# kin-20 (Casein kinase I isoform delta) in Caenorhabditis elegans

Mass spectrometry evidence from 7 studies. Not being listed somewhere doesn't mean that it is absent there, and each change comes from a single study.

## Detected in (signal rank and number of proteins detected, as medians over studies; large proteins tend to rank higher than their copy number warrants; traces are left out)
- whole organism — rank 3300 of 5200 (2 studies, 3200 to 3300)
- L4 larva — rank 4100 of 6000 (1 study)

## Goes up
- insoluble protein aggregates from Caenorhabditis elegans | day 6 vs day 0, wild type | 2.2× (n=3)
- whole Caenorhabditis elegans worms | ufd-3 mutant vs wild type | 2× (n=3)

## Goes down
- whole L1 larvae of Caenorhabditis elegans (wild type N2) | UV-B (60 mJ/cm2, 6 h) vs mock treatment | 1.6× (n=5)

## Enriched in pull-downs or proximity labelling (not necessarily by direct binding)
- anti-FLAG pull-downs from Caenorhabditis elegans larvae | 3xFLAG-LIN-42 pull-down vs control FLAG pull-down | quantified only in LIN-42 bait (n=3)